Title: MOB4 (MOB family member 4, phocein), Chlorocebus sabaeus

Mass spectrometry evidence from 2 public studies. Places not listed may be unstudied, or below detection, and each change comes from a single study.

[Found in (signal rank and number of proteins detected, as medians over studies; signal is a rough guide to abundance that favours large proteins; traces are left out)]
* COS-7 cells  rank 1800 of 7900 (1 study)
* Vero E6 cells (Chlorocebus sabaeus with Severe acute respiratory syndrome coronavirus 2)  rank 3800 of 6100 (1 study)
* Vero E6 cells  rank 3800 of 6100 (1 study)